## At5g64380, fructose-bisphosphatase, Arabidopsis thaliana

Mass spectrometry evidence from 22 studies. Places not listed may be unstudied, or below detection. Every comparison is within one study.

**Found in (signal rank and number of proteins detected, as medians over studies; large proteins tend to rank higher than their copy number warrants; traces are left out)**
* leaf	rank 1300 of 3000 (4 studies, 1100 to 1900)
* shoot	rank 2100 of 4800 (4 studies, 1800 to 2300)
* seedling	rank 2400 of 5000 (7 studies, 1300 to 3700)
* leaf epidermis	rank 2300 of 3700 (1 study)
* whole plant	rank 2600 of 4600 (3 studies, 1800 to 4000)
* rosette	rank 2400 of 3800 (3 studies, 1600 to 2500)

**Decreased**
* leaves of mature rosette of Arabidopsis thaliana; ciaf1-1 mutant vs wild type Col-0: 1.3x (n=2)
* leaves of 28-day-old Arabidopsis thaliana plants; pNHP2 line vs wild type: 1.5x (n=3)
* seedlings of Arabidopsis thaliana Col-0; gun1-101 clpc1 double mutant (20 days) vs wild type (11 days): 2.1x (n=3)
* whole seedlings of Arabidopsis thaliana Col-0 grown 3 days in the dark; 72 h white light vs 0 h (etiolated): 3.5x (n=3)
* whole seedlings of Arabidopsis thaliana Col-0 grown 3 days in the dark; 96 h white light vs 0 h (etiolated): 3.3x (n=3)
* shoots of 14-day-old Arabidopsis thaliana seedlings grown on MS Gelzan plates; proUBQ10::sfGFP-MfnG (OMY-producing) vs wild type: 2x (n=3)